# Proteome of untreated human iPSC-derived cardiomyocytes (1 to 249 of 2494)

Cardiomyocytes made from human induced pluripotent stem cells were cultured with a saline vehicle and their whole-cell proteins measured. They served as the untreated reference for cells given TGF-beta to model cardiac dysfunction.

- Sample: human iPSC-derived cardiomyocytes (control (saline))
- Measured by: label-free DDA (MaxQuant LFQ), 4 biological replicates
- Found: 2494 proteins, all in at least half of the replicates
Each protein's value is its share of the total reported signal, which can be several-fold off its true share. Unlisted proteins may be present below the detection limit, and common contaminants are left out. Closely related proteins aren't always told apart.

gene,description,amount (%)
MYH7,Myosin-7,14
ACTC1,"Actin, alpha cardiac muscle 1",4.5
TTN,Titin,2.1
GAPDH,Glyceraldehyde-3-phosphate dehydrogenase,2
ATP5F1B,"ATP synthase F(1) complex subunit beta, mitochondrial",1.8
FLNC,Filamin-C,1.5
ATP5F1A,"ATP synthase F(1) complex subunit alpha, mitochondrial",1.4
ACTN2,Alpha-actinin-2,1.3
TUBA1B,Tubulin alpha-1B chain,1.2
PKM,Pyruvate kinase PKM,1.2
TUBB4B,Tubulin beta-4B chain,1.1
H4C1,Histone H4,1.1
MYBPC3,"Myosin-binding protein C, cardiac-type",0.79
HSPB1,Heat shock protein beta-1,0.77
EEF1A1/EEF1A1P5,Elongation factor 1-alpha 1,0.75
VIM,Vimentin,0.74
ENO1,2-phospho-D-glycerate hydro-lyase,0.72
HSPD1,"60 kDa heat shock protein, mitochondrial",0.71
PPIA,Peptidyl-prolyl cis-trans isomerase A,0.69
MYH6,Myosin-6,0.68
HSP90AB1,Heat shock protein HSP 90-beta,0.66
ALDOA,Fructose-bisphosphate aldolase A,0.63
HSPA8,Heat shock cognate 71 kDa protein,0.61
MDH1,"Malate dehydrogenase, cytoplasmic",0.58
LDB3,LIM domain-binding protein 3,0.53
ANXA6,Annexin A6,0.52
PGK1,Phosphoglycerate kinase 1,0.5
TPI1,Triosephosphate isomerase,0.49
H2AC20/H2AC18,Histone H2A type 2-C,0.48
DPYSL3,Dihydropyrimidinase-related protein 3,0.47
PFKP,"ATP-dependent 6-phosphofructokinase, platelet type",0.46
CFL1,Cofilin-1,0.46
MYL2,"Myosin regulatory light chain 2, ventricular/cardiac muscle isoform",0.45
CKM,Creatine kinase M-type,0.44
PRDX1,Peroxiredoxin-1,0.43
ACO2,"Aconitate hydratase, mitochondrial",0.43
SPTAN1,"Spectrin alpha chain, non-erythrocytic 1",0.43
TNNT2,"Troponin T, cardiac muscle",0.42
AHNAK,Neuroblast differentiation-associated protein AHNAK,0.41
MDH2,"Malate dehydrogenase, mitochondrial",0.41
LDHB,L-lactate dehydrogenase B chain,0.4
SPTBN1,"Spectrin beta chain, non-erythrocytic 1",0.4
ATP2A2,Sarcoplasmic/endoplasmic reticulum calcium ATPase 2,0.39
ACTN1,Alpha-actinin-1,0.38
PFN1,Profilin-1,0.38
PGAM1,Phosphoglycerate mutase 1,0.38
GPI,Glucose-6-phosphate isomerase,0.38
XIRP1,Xin actin-binding repeat-containing protein 1,0.37
IDH2,"Isocitrate dehydrogenase [NADP], mitochondrial",0.37
H2BC26/H2BC21/H2BC3/…,Histone H2B type 3-B,0.36
VCL,Vinculin,0.35
FABP3,"Fatty acid-binding protein, heart",0.34
GSTP1,Glutathione S-transferase P,0.33
MYH9,Myosin-9,0.32
EEF2,Elongation factor 2,0.32
PYGB,"Glycogen phosphorylase, brain form",0.31
HSPA5,Endoplasmic reticulum chaperone BiP,0.3
SLC25A6,ADP/ATP translocase 3,0.3
ANXA2/ANXA2P2,Annexin A2,0.3
YWHAE,14-3-3 protein epsilon,0.29
GOT1,"Aspartate aminotransferase, cytoplasmic",0.28
VCP,Transitional endoplasmic reticulum ATPase,0.27
KRT8,"Keratin, type II cytoskeletal 8",0.27
VDAC1,Non-selective voltage-gated ion channel VDAC1,0.27
CLTC,Clathrin heavy chain 1,0.27
TPM1,"Tropomyosin 1 (Alpha), isoform CRA_f",0.27
MYH1/MYH2,Myosin-1,0.27
PRDX2,Peroxiredoxin-2,0.26
DYNC1H1,Cytoplasmic dynein 1 heavy chain 1,0.26
HK1,Hexokinase-1,0.26
HADHA,"Trifunctional enzyme subunit alpha, mitochondrial",0.25
LDHA,L-lactate dehydrogenase A chain,0.25
VDAC2,Non-selective voltage-gated ion channel VDAC2,0.24
TUBB,Tubulin beta chain,0.24
CRYAB,Alpha-crystallin B chain,0.24
CKB,Creatine kinase B-type,0.24
ENO3,Beta-enolase,0.23
NME2/NME1,Nucleoside diphosphate kinase B,0.23
UBA1,Ubiquitin-like modifier-activating enzyme 1,0.23
HSP90B1,Endoplasmin,0.23
CSRP3,Cysteine and glycine-rich protein 3,0.23
MYL7,"Myosin regulatory light chain 2, atrial isoform",0.23
SERPINH1,Serpin H1,0.22
ACTB,"Actin, cytoplasmic 1",0.21
HNRNPA2B1,Heterogeneous nuclear ribonucleoproteins A2/B1,0.2
UGP2,UTP--glucose-1-phosphate uridylyltransferase,0.2
KRT18,"Keratin, type I cytoskeletal 18",0.2
HSP90AA1,Heat shock protein HSP 90-alpha,0.19
CS,"Citrate synthase, mitochondrial",0.19
LMNA,Prelamin-A/C,0.18
ATP1A1,Sodium/potassium-transporting ATPase subunit alpha-1,0.18
ANXA5,Annexin A5,0.18
YWHAZ,14-3-3 protein zeta/delta,0.18
RPS27A/UBC/UBB,Ubiquitin-ribosomal protein eS31 fusion protein,0.18
DSP,Desmoplakin,0.18
PDHB,"Pyruvate dehydrogenase E1 component subunit beta, mitochondrial",0.18
MYL4,Myosin light chain 4,0.18
ATP5PO,"ATP synthase peripheral stalk subunit OSCP, mitochondrial",0.18
PRDX6,Peroxiredoxin-6,0.17
MYH10,Myosin-10,0.17
TUBB2A,Tubulin beta-2A chain,0.17
HNRNPA1/HNRNPA1L2/HNRNPA1L3,Heterogeneous nuclear ribonucleoprotein A1,0.17
FH,"Fumarate hydratase, mitochondrial",0.17
HNRNPK,Heterogeneous nuclear ribonucleoprotein K,0.17
TGM2,Protein-glutamine gamma-glutamyltransferase 2,0.17
TAGLN,Transgelin,0.16
WDR1,WD repeat-containing protein 1,0.16
PDLIM5,PDZ and LIM domain protein 5,0.16
NNT,"NAD(P) transhydrogenase, mitochondrial",0.16
MYOM1,Myomesin-1,0.16
TLN1,Talin-1,0.16
SORBS2,Sorbin and SH3 domain-containing protein 2,0.15
PDLIM1,PDZ and LIM domain protein 1,0.15
CCT2,T-complex protein 1 subunit beta,0.15
UNC45B,Protein unc-45 homolog B,0.15
NES,Nestin,0.15
PLEC,Plectin,0.15
SLC25A4,ADP/ATP translocase 1,0.15
HSPA9,"Stress-70 protein, mitochondrial",0.14
OBSCN,Obscurin,0.14
EZR,Ezrin,0.14
HADHB,"Trifunctional enzyme subunit beta, mitochondrial",0.14
TUFM,"Elongation factor Tu, mitochondrial",0.14
NPM1,Nucleophosmin,0.14
PFKM,"ATP-dependent 6-phosphofructokinase, muscle type",0.14
PEBP1,Phosphatidylethanolamine-binding protein 1,0.13
CRIP2,Cysteine-rich protein 2,0.13
GOT2,"Aspartate aminotransferase, mitochondrial",0.13
EEF1G,Elongation factor 1-gamma,0.12
PYGM,"Glycogen phosphorylase, muscle form",0.12
UQCRC2,"Cytochrome b-c1 complex subunit 2, mitochondrial",0.12
PRDX5,"Peroxiredoxin-5, mitochondrial",0.12
NCL,Nucleolin,0.12
GSN,Gelsolin,0.12
HSPA1B/HSPA1A,Heat shock 70 kDa protein 1B,0.12
MYL3,Myosin light chain 3,0.12
EEF1A2,Elongation factor 1-alpha 2,0.12
HSPB7,Heat shock protein beta-7,0.12
PDIA3,Protein disulfide-isomerase A3,0.12
MSN,Moesin,0.12
ANXA3,Annexin A3,0.12
CCT3,T-complex protein 1 subunit gamma,0.12
ATP5PB,"ATP synthase peripheral stalk subunit b, mitochondrial",0.11
PGM1,Phosphoglucomutase-1,0.11
RTN4,Reticulon-4,0.11
HSPE1,"10 kDa heat shock protein, mitochondrial",0.11
P4HB,Protein disulfide-isomerase,0.11
GDI2,Rab GDP dissociation inhibitor beta,0.11
RPS3,Small ribosomal subunit protein uS3,0.11
UQCRC1,"Cytochrome b-c1 complex subunit 1, mitochondrial",0.11
ATP5F1C,"ATP synthase F(1) complex subunit gamma, mitochondrial",0.11
IMMT,MICOS complex subunit MIC60,0.11
SLC25A5,ADP/ATP translocase 2,0.11
AKR1B1,Aldo-keto reductase family 1 member B1,0.1
CAP2,Adenylyl cyclase-associated protein 2,0.1
TUBB6,Tubulin beta-6 chain,0.1
DECR1,"2,4-dienoyl-CoA reductase [(3E)-enoyl-CoA-producing], mitochondrial",0.099
PHB1,Prohibitin 1,0.099
CCT8,T-complex protein 1 subunit theta,0.099
PARK7,Parkinson disease protein 7,0.097
SLC25A3,Solute carrier family 25 member 3,0.096
METAP2,Methionine aminopeptidase 2,0.095
CCT5,T-complex protein 1 subunit epsilon,0.095
SMYD1,Histone-lysine N-methyltransferase SMYD1,0.093
ETFA,"Electron transfer flavoprotein subunit alpha, mitochondrial",0.093
IDH3A,"Isocitrate dehydrogenase [NAD] subunit alpha, mitochondrial",0.092
HNRNPC,Heterogeneous nuclear ribonucleoproteins C1/C2,0.092
GLUD1/GLUD2,"Glutamate dehydrogenase 1, mitochondrial",0.092
EIF4A1,Eukaryotic initiation factor 4A-I,0.091
ALDOC,Fructose-bisphosphate aldolase C,0.091
HNRNPM,Heterogeneous nuclear ribonucleoprotein M,0.091
PPIB,Peptidyl-prolyl cis-trans isomerase B,0.09
PDHA1,"Pyruvate dehydrogenase E1 component subunit alpha, somatic form, mitochondrial",0.09
HNRNPU,Heterogeneous nuclear ribonucleoprotein U,0.09
PHB2,Prohibitin-2,0.089
XRCC6,X-ray repair cross-complementing protein 6,0.088
NEBL,Nebulette,0.087
PKP2,Plakophilin-2,0.087
XRCC5,X-ray repair cross-complementing protein 5,0.086
PRDX3,"Thioredoxin-dependent peroxide reductase, mitochondrial",0.084
OGDH,2-oxoglutarate dehydrogenase complex component E1,0.084
RACK1,Small ribosomal subunit protein RACK1,0.084
NDUFS1,"NADH-ubiquinone oxidoreductase 75 kDa subunit, mitochondrial",0.084
PPP2R1A,Serine/threonine-protein phosphatase 2A 65 kDa regulatory subunit A alpha isoform,0.082
MYL5,Myosin light chain 5,0.081
RPLP0/RPLP0P6,Large ribosomal subunit protein uL10,0.081
HNRNPD,Heterogeneous nuclear ribonucleoprotein D0,0.081
TCP1,T-complex protein 1 subunit alpha,0.081
CTSD,Cathepsin D,0.08
CCT6A,T-complex protein 1 subunit zeta,0.079
CCT4,T-complex protein 1 subunit delta,0.079
PCBP1,Poly(rC)-binding protein 1,0.079
MACROH2A1,Core histone macro-H2A.1,0.079
CYCS,Cytochrome c,0.079
CKAP4,Cytoskeleton-associated protein 4,0.078
LRPPRC,"Leucine-rich PPR motif-containing protein, mitochondrial",0.077
RPSA,Small ribosomal subunit protein uS2,0.077
GANAB,Neutral alpha-glucosidase AB,0.076
VDAC3,Non-selective voltage-gated ion channel VDAC3,0.076
CSE1L,Exportin-2,0.076
MT-CO2,Cytochrome c oxidase subunit 2,0.075
HNRNPA3,Heterogeneous nuclear ribonucleoprotein A3,0.075
CLIC4,Chloride intracellular channel protein 4,0.075
PRKDC,DNA-dependent protein kinase catalytic subunit,0.075
HADH,"Hydroxyacyl-coenzyme A dehydrogenase, mitochondrial",0.075
SYNPO2L,Synaptopodin 2-like protein,0.073
H3C15,Histone H3.2,0.073
MYOZ2,Myozenin-2,0.072
SLC8A1,Sodium/calcium exchanger 1,0.072
HSPA4,Heat shock 70 kDa protein 4,0.071
CCT7,T-complex protein 1 subunit eta,0.071
DHX9,ATP-dependent RNA helicase A,0.07
HNRNPH1,Heterogeneous nuclear ribonucleoprotein H,0.07
RAN,GTP-binding nuclear protein Ran,0.069
KPNB1,Importin subunit beta-1,0.068
NAP1L1,Nucleosome assembly protein 1-like 1,0.068
ANXA1,Annexin A1,0.068
OXCT1,"Succinyl-CoA:3-ketoacid coenzyme A transferase 1, mitochondrial",0.068
MAP4,Microtubule-associated protein 4,0.067
SEPTIN2,Septin-2,0.067
CAMK2D,Calcium/calmodulin-dependent protein kinase type II subunit delta,0.067
ECH1,"Delta(3,5)-Delta(2,4)-dienoyl-CoA isomerase, mitochondrial",0.067
PGD,"6-phosphogluconate dehydrogenase, decarboxylating",0.067
FSCN1,Fascin,0.066
CYB5R3,NADH-cytochrome b5 reductase 3,0.066
HSD17B10,3-hydroxyacyl-CoA dehydrogenase type-2,0.066
ETFB,Electron transfer flavoprotein subunit beta,0.066
AHCY,Adenosylhomocysteinase,0.066
RPN1,Dolichyl-diphosphooligosaccharide--protein glycosyltransferase subunit 1,0.065
RPL4,Large ribosomal subunit protein uL4,0.065
ARHGDIA,Rho GDP-dissociation inhibitor 1,0.065
NPEPPS,Puromycin-sensitive aminopeptidase,0.064
EIF5A/EIF5AL1,Eukaryotic translation initiation factor 5A-1,0.064
MAP1B,Microtubule-associated protein 1B,0.064
STIP1,Stress-induced-phosphoprotein 1,0.063
MYO18A,Unconventional myosin-XVIIIa,0.063
MATR3,Matrin-3,0.062
COX4I1,"Cytochrome c oxidase subunit 4 isoform 1, mitochondrial",0.062
ACTN4,Alpha-actinin-4,0.062
ACADVL,"Very long-chain specific acyl-CoA dehydrogenase, mitochondrial",0.062
PRKAR1A,cAMP-dependent protein kinase type I-alpha regulatory subunit,0.062
RPS8,Small ribosomal subunit protein eS8,0.061
SLC25A11,Mitochondrial 2-oxoglutarate/malate carrier protein,0.061
ACADM,"Medium-chain specific acyl-CoA dehydrogenase, mitochondrial",0.061
JUP,Junction plakoglobin,0.061
FASN,Fatty acid synthase,0.061
CANX,Calnexin,0.06
ECHS1,"Enoyl-CoA hydratase, mitochondrial",0.06
FLNA,Filamin-A,0.06

Sarcomere proteins dominate, led by beta-myosin heavy chain (MYH7) with cardiac actin, titin, alpha-actinin-2, cardiac myosin-binding protein C and cardiac troponin T. MYH7 is far more abundant than alpha-myosin heavy chain (MYH6), as expected in human ventricular-type muscle. Glycolytic enzymes rank high, and vimentin is present, which may reflect some non-myocyte cells in the culture.